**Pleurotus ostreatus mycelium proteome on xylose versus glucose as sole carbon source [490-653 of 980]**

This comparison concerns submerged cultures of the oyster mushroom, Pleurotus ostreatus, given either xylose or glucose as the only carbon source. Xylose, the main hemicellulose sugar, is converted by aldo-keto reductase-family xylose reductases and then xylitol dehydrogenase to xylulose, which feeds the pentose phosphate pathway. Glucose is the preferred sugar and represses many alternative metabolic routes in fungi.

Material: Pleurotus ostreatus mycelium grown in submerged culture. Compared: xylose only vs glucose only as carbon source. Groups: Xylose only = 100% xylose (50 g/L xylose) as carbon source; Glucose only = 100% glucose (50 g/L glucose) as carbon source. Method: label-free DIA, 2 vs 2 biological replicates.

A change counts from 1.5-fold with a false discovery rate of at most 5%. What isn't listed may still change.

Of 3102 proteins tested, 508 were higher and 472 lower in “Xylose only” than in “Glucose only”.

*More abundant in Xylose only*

| gene name | name | fold | replicates agreeing |
| --- | --- | --- | --- |
| PLEOSDRAFT_1037212 | Gamma-glutamyltranspeptidase | 2-fold | 2/2 |
| PLEOSDRAFT_173550 | Methylcrotonoyl-CoA carboxylase | 2-fold | 2/2 |
| PLEOSDRAFT_1098711 | Hydroxymethylglutaryl-CoA lyase | 2-fold | 2/2 |
| PLEOSDRAFT_160953 | Tubulin beta chain | 2-fold | 2/2 |
| PLEOSDRAFT_1064157 | 5-methyltetrahydropteroyltriglutamate--homocysteine S-methyltransferase | 2-fold | 2/2 |
| PLEOSDRAFT_1095940 | Superoxide dismutase | 2-fold | 2/2 |
| PLEOSDRAFT_61715 | 2-methylcitrate dehydratase | 2-fold | 2/2 |
| PLEOSDRAFT_1057861 | Peptidylprolyl isomerase | 2-fold | 2/2 |
| PLEOSDRAFT_1062457 | Fe2OG dioxygenase domain-containing protein | 2-fold | 2/2 |
| PLEOSDRAFT_1046785 | Homocitrate synthase | 2-fold | 2/2 |
| PLEOSDRAFT_1052683 | Succinyl-CoA:3-ketoacid-coenzyme A transferase | 2-fold | 2/2 |
| PLEOSDRAFT_1101559 | Rhodanese-like protein | 2-fold | 2/2 |
| PLEOSDRAFT_1114456 | Pyr_redox_2 domain-containing protein | 2-fold | 2/2 |
| PLEOSDRAFT_1063808 | S-(hydroxymethyl)glutathione dehydrogenase | 1.9-fold | 2/2 |
| PLEOSDRAFT_1063814 | Mitochondrial fission process protein 1 | 1.9-fold | 2/2 |
| PLEOSDRAFT_1046496 | AAA-domain-containing protein | 1.9-fold | 2/2 |
| PLEOSDRAFT_1067387 | Citrate synthase | 1.9-fold | 2/2 |
| PLEOSDRAFT_1051082 | Redoxin domain-containing protein | 1.9-fold | 2/2 |
| PLEOSDRAFT_1106245 | PKS_ER domain-containing protein | 1.9-fold | 2/2 |
| PLEOSDRAFT_1054697 | Thiolase | 1.9-fold | 2/2 |
| PLEOSDRAFT_1060916 | Fe2OG dioxygenase domain-containing protein | 1.9-fold | 2/2 |
| PLEOSDRAFT_1055486 | Charged multivesicular body protein 5 | 1.9-fold | 2/2 |
| PLEOSDRAFT_1087613 | DJ-1_PfpI domain-containing protein | 1.9-fold | 2/2 |
| PLEOSDRAFT_9827 | YjgF-like protein | 1.9-fold | 2/2 |
| PLEOSDRAFT_1074247 | Aldehyde dehydrogenase | 1.9-fold | 2/2 |
| PLEOSDRAFT_1088122 | Methionine adenosyltransferase 2 subunit beta | 1.9-fold | 2/2 |
| PLEOSDRAFT_1098760 | Cupin domain-containing protein | 1.9-fold | 2/2 |
| PLEOSDRAFT_1060173 | Thioredoxin domain-containing protein | 1.9-fold | 2/2 |
| PLEOSDRAFT_1089511 | Mitochondrial pyruvate carrier | 1.9-fold | 2/2 |
| PLEOSDRAFT_46396 | Peptide-methionine (S)-S-oxide reductase | 1.9-fold | 2/2 |
| PLEOSDRAFT_1093046 | ThrRS/AlaRS common domain-containing protein | 1.9-fold | 2/2 |
| PLEOSDRAFT_1091586 | PABS domain-containing protein | 1.9-fold | 2/2 |
| PLEOSDRAFT_1092424 | Amidase | 1.9-fold | 2/2 |
| PLEOSDRAFT_1093639 | NAD(P)-binding protein | 1.9-fold | 2/2 |
| PLEOSDRAFT_1093200 | Geranylgeranyl transferase type-2 subunit beta | 1.9-fold | 2/2 |
| PLEOSDRAFT_1089099 | Glutamine synthetase | 1.9-fold | 2/2 |
| PLEOSDRAFT_1061383 | HTH cro/C1-type domain-containing protein | 1.9-fold | 2/2 |
| PLEOSDRAFT_166368 | Beta-flanking protein | 1.9-fold | 2/2 |
| PLEOSDRAFT_1047763 | GMC_OxRdtase_N domain-containing protein | 1.9-fold | 2/2 |
| PLEOSDRAFT_1096123 | AB hydrolase-1 domain-containing protein | 1.9-fold | 2/2 |
| PLEOSDRAFT_1035721 | 3-methylcrotonyl-CoA carboxylase | 1.9-fold | 2/2 |
| PLEOSDRAFT_1089575 | NAD(P)-binding protein | 1.9-fold | 2/2 |
| PLEOSDRAFT_1094120 | Phospho-2-dehydro-3-deoxyheptonate aldolase | 1.9-fold | 2/2 |
| PLEOSDRAFT_1087941 | LigB domain-containing protein | 1.9-fold | 2/2 |
| PLEOSDRAFT_1055883 | Signal peptidase subunit 3 | 1.9-fold | 2/2 |
| PLEOSDRAFT_1020211 | L domain-like protein | 1.9-fold | 2/2 |
| PLEOSDRAFT_1111174 | Protein BCP1 | 1.9-fold | 2/2 |
| PLEOSDRAFT_1105556 | PKS_ER domain-containing protein | 1.9-fold | 2/2 |
| PLEOSDRAFT_1075572 | Glyoxylate reductase/hydroxypyruvate reductase | 1.9-fold | 2/2 |
| PLEOSDRAFT_157270 | SH3 domain-containing protein | 1.9-fold | 2/2 |
| PLEOSDRAFT_1111315 | Carbonate dehydratase | 1.9-fold | 2/2 |
| PLEOSDRAFT_1033006 | 2Fe-2S ferredoxin-type domain-containing protein | 1.9-fold | 2/2 |
| PLEOSDRAFT_1095617 | TYR_PHOSPHATASE_2 domain-containing protein | 1.8-fold | 2/2 |
| COQ5 | 2-methoxy-6-polyprenyl-1,4-benzoquinol methylase, mitochondrial | 1.8-fold | 2/2 |
| PLEOSDRAFT_1038313 | Iso_dh domain-containing protein | 1.8-fold | 2/2 |
| PLEOSDRAFT_1037384 | WLM-domain-containing protein | 1.8-fold | 2/2 |
| PLEOSDRAFT_1076520 | Fe2OG dioxygenase domain-containing protein | 1.8-fold | 2/2 |
| PLEOSDRAFT_1053846 | Peroxisomal biogenesis factor 11 | 1.8-fold | 2/2 |
| PLEOSDRAFT_60840 | Peptidyl-prolyl cis-trans isomerase | 1.8-fold | 2/2 |
| PLEOSDRAFT_1067519 | Survival factor 1 | 1.8-fold | 2/2 |
| PLEOSDRAFT_1111981 | PRTase-like protein | 1.8-fold | 2/2 |
| PLEOSDRAFT_1096427 | NAD(P)-bd_dom domain-containing protein | 1.8-fold | 2/2 |
| PLEOSDRAFT_1110444 | Phosphoserine transaminase | 1.8-fold | 2/2 |
| PLEOSDRAFT_61656 | Ubiquitin carboxyl-terminal hydrolase | 1.8-fold | 2/2 |
| PLEOSDRAFT_1032546 | Alanine transaminase | 1.8-fold | 2/2 |
| PLEOSDRAFT_1035376 | DJ-1_PfpI domain-containing protein | 1.8-fold | 2/2 |
| PLEOSDRAFT_1111419 | GFO_IDH_MocA domain-containing protein | 1.8-fold | 2/2 |
| NOP7 | Pescadillo homolog | 1.8-fold | 2/2 |
| PLEOSDRAFT_1054058 | Succinate--CoA ligase | 1.8-fold | 2/2 |
| PLEOSDRAFT_1042641 | NAD-P-binding protein | 1.8-fold | 2/2 |
| PLEOSDRAFT_1087983 | GED domain-containing protein | 1.8-fold | 2/2 |
| PLEOSDRAFT_1044908 | 2-oxoisovalerate dehydrogenase subunit alpha | 1.8-fold | 2/2 |
| PLEOSDRAFT_1109120 | Thioredoxin domain-containing protein | 1.8-fold | 2/2 |
| NDUFA4 | NDUFA4, NADH dehydrogenase alpha subcomplex, 9kDa subunit | 1.8-fold | 2/2 |
| PLEOSDRAFT_1059472 | Hydantoinase_B domain-containing protein | 1.8-fold | 2/2 |
| PLEOSDRAFT_1051577 | Polysacc_synt_4 domain-containing protein | 1.8-fold | 2/2 |
| PLEOSDRAFT_1081187 | Deuterolysin | 1.8-fold | 2/2 |
| PLEOSDRAFT_1062655 | L-lactate dehydrogenase (Cytochrome) | 1.8-fold | 2/2 |
| PLEOSDRAFT_35638 | NAD(P)-binding protein | 1.8-fold | 2/2 |
| PLEOSDRAFT_1114570 | DAO domain-containing protein | 1.8-fold | 2/2 |
| PLEOSDRAFT_1031458 | FAD/NAD(P)-binding domain-containing protein | 1.8-fold | 2/2 |
| NDUFV2 | NDUFV2, NADH dehydrogenase 24 kd subunit | 1.8-fold | 2/2 |

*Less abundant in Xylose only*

| gene | description | fold | replicates agreeing |
| --- | --- | --- | --- |
| PLEOSDRAFT_1053014 | 40S ribosomal protein S6 | 1.9-fold | 2/2 |
| PLEOSDRAFT_1060673 | Aminotran_1_2 domain-containing protein | 1.9-fold | 2/2 |
| PLEOSDRAFT_49069 | DNA-directed RNA polymerase subunit | 1.9-fold | 2/2 |
| PLEOSDRAFT_1097003 | PLP-dependent transferase | 1.9-fold | 2/2 |
| PLEOSDRAFT_1057271 | 40S ribosomal protein S15 | 1.9-fold | 2/2 |
| PLEOSDRAFT_1093748 | Dolichyl-phosphate-mannose--protein mannosyltransferase | 1.9-fold | 2/2 |
| COX5B | COX5B subunit of cytochrome c oxidase | 1.9-fold | 2/2 |
| PLEOSDRAFT_1054789 | 40S ribosomal protein S17 | 1.9-fold | 2/2 |
| PLEOSDRAFT_1091624 | MFS general substrate transporter | 1.9-fold | 2/2 |
| PLEOSDRAFT_1037108 | Scavenger mRNA decapping enzyme | 1.9-fold | 2/2 |
| PLEOSDRAFT_160414 | zf-Tim10_DDP domain-containing protein | 1.9-fold | 2/2 |
| PLEOSDRAFT_3756 | Apple domain-containing protein | 1.9-fold | 2/2 |
| PLEOSDRAFT_1075035 | DEAD-domain-containing protein | 1.9-fold | 2/2 |
| PLEOSDRAFT_1040156 | mRNA 3'-end-processing protein RNA14 | 1.9-fold | 2/2 |
| PLEOSDRAFT_1066177 | 40S ribosomal protein S4 | 1.9-fold | 2/2 |
| PLEOSDRAFT_50204 | CBFD_NFYB_HMF domain-containing protein | 1.8-fold | 2/2 |
| PLEOSDRAFT_1099030 | HABP4_PAI-RBP1 domain-containing protein | 1.8-fold | 2/2 |
| PLEOSDRAFT_3428 | AB hydrolase-1 domain-containing protein | 1.8-fold | 2/2 |
| PLEOSDRAFT_61816 | Glycoside hydrolase family 13 protein | 1.8-fold | 2/2 |
| PLEOSDRAFT_1113377 | Glycoside hydrolase family 35 protein | 1.8-fold | 2/2 |
| NDUFA5 | NDUFA5 subunit of NADH ubiquinone oxidoreductase | 1.8-fold | 2/2 |
| PLEOSDRAFT_1060405 | Glycosyltransferase family 69 protein | 1.8-fold | 2/2 |
| PLEOSDRAFT_1111706 | SH3 domain-containing protein | 1.8-fold | 2/2 |
| PLEOSDRAFT_1089644 | Leucine carboxyl methyltransferase 1 | 1.8-fold | 2/2 |
| PLEOSDRAFT_21897 | Phosducin domain-containing protein | 1.8-fold | 2/2 |
| PLEOSDRAFT_1065065 | Endoplasmic oxidoreductin | 1.8-fold | 2/2 |
| PLEOSDRAFT_1113460 | ENTH domain-containing protein | 1.8-fold | 2/2 |
| PLEOSDRAFT_61748 | YTH domain-containing protein | 1.8-fold | 2/2 |
| PLEOSDRAFT_1066329 | ENTH domain-containing protein | 1.8-fold | 2/2 |
| PLEOSDRAFT_1088261 | Ribosomal protein L19 | 1.8-fold | 2/2 |
| PLEOSDRAFT_1114438 | Utp12 domain-containing protein | 1.8-fold | 2/2 |
| PLEOSDRAFT_1087818 | 60S ribosomal protein L7 | 1.8-fold | 2/2 |
| PLEOSDRAFT_1112909 | UPF0029 domain-containing protein | 1.8-fold | 2/2 |
| PLEOSDRAFT_1066218 | Phytase-like domain-containing protein | 1.8-fold | 2/2 |
| PLEOSDRAFT_1057992 | Septin-type G domain-containing protein | 1.8-fold | 2/2 |
| PLEOSDRAFT_1056583 | ZT_dimer domain-containing protein | 1.8-fold | 2/2 |
| PLEOSDRAFT_1052034 | Nascent polypeptide-associated complex subunit alpha | 1.8-fold | 2/2 |
| PLEOSDRAFT_1042742 | WW domain-containing protein | 1.8-fold | 2/2 |
| PLEOSDRAFT_169204 | DAO domain-containing protein | 1.8-fold | 2/2 |
| PLEOSDRAFT_1110627 | UPF0187-domain-containing protein | 1.8-fold | 2/2 |
| PLEOSDRAFT_1110818 | Carboxypeptidase | 1.8-fold | 2/2 |
| PLEOSDRAFT_1105714 | Ribosomal RNA-processing protein 4 | 1.8-fold | 2/2 |
| PLEOSDRAFT_1044084 | Phosphomannomutase | 1.8-fold | 2/2 |
| PLEOSDRAFT_1031862 | Alpha-L-rhamnosidase | 1.8-fold | 2/2 |
| PLEOSDRAFT_1111942 | Calcineurin subunit B | 1.8-fold | 2/2 |
| PLEOSDRAFT_1037304 | Protein kinase domain-containing protein | 1.8-fold | 2/2 |
| PLEOSDRAFT_1096935 | Cytochrome P450 | 1.8-fold | 2/2 |
| PLEOSDRAFT_13442 | Pre-mRNA-splicing factor 38 | 1.8-fold | 2/2 |
| PLEOSDRAFT_1088541 | Clp R domain-containing protein | 1.8-fold | 2/2 |
| PLEOSDRAFT_1052797 | Carboxypeptidase | 1.8-fold | 2/2 |
| PLEOSDRAFT_1053176 | Ribosomal_L18e/L15P domain-containing protein | 1.8-fold | 2/2 |
| PLEOSDRAFT_1062313 | E3 ubiquitin-protein ligase | 1.8-fold | 2/2 |
| PLEOSDRAFT_1103493 | Exocyst complex component Sec10 | 1.8-fold | 2/2 |
| PLEOSDRAFT_1074021 | GST N-terminal domain-containing protein | 1.8-fold | 2/2 |
| PLEOSDRAFT_1111010 | PX-domain-containing protein | 1.8-fold | 2/2 |
| PLEOSDRAFT_1054562 | 40S ribosomal protein S9 | 1.8-fold | 2/2 |
| PLEOSDRAFT_1067716 | Cytochrome P450 | 1.8-fold | 2/2 |
| PLEOSDRAFT_1088653 | Histone H4 | 1.8-fold | 2/2 |
| PLEOSDRAFT_1052690 | SMI1_KNR4 domain-containing protein | 1.7-fold | 2/2 |
| PLEOSDRAFT_1088190 | Histone H2B | 1.7-fold | 2/2 |
| PLEOSDRAFT_1039515 | Dolichyl-phosphate-mannose--protein mannosyltransferase | 1.7-fold | 2/2 |
| PLEOSDRAFT_1042750 | PIPK domain-containing protein | 1.7-fold | 2/2 |
| PLEOSDRAFT_1058468 | ERG4/ERG24 ergosterol biosynthesis protein | 1.7-fold | 2/2 |
| PLEOSDRAFT_1042025 | Glycoside hydrolase family 92 protein | 1.7-fold | 2/2 |
| PLEOSDRAFT_1078106 | Nucleoside diphosphatase Gda1 | 1.7-fold | 2/2 |
| PLEOSDRAFT_1043620 | USP domain-containing protein | 1.7-fold | 2/2 |
| PLEOSDRAFT_4300 | 40S ribosomal protein S26 | 1.7-fold | 2/2 |
| PLEOSDRAFT_1064681 | PlsC domain-containing protein | 1.7-fold | 2/2 |
| PLEOSDRAFT_173501 | Piwi-domain-containing protein | 1.7-fold | 2/2 |
| PLEOSDRAFT_45869 | 60S ribosomal protein L44 | 1.7-fold | 2/2 |
| PLEOSDRAFT_1036431 | Sec3-PIP2_bind domain-containing protein | 1.7-fold | 2/2 |
| PLEOSDRAFT_1041505 | Elongator complex protein 1 | 1.7-fold | 2/2 |
| PLEOSDRAFT_49611 | ANK_REP_REGION domain-containing protein | 1.7-fold | 2/2 |
| PLEOSDRAFT_175915 | Alpha/beta-hydrolase | 1.7-fold | 2/2 |
| PLEOSDRAFT_1092786 | Chromatin-remodeling ATPase INO80 | 1.7-fold | 2/2 |
| PLEOSDRAFT_1113231 | Nuclear pore complex protein Nup85 | 1.7-fold | 2/2 |
| PLEOSDRAFT_164646 | Ubiquitin carboxyl-terminal hydrolase | 1.7-fold | 2/2 |
| PLEOSDRAFT_1062711 | Protein MEMO1 | 1.7-fold | 2/2 |
| PLEOSDRAFT_1114301 | FAD_binding_3 domain-containing protein | 1.7-fold | 2/2 |
| PLEOSDRAFT_1094605 | Not1-domain-containing protein | 1.7-fold | 2/2 |
| PLEOSDRAFT_1037599 | CBS-domain-containing protein | 1.7-fold | 2/2 |
| PLEOSDRAFT_1075177 | Glycoside hydrolase family 16 protein | 1.7-fold | 2/2 |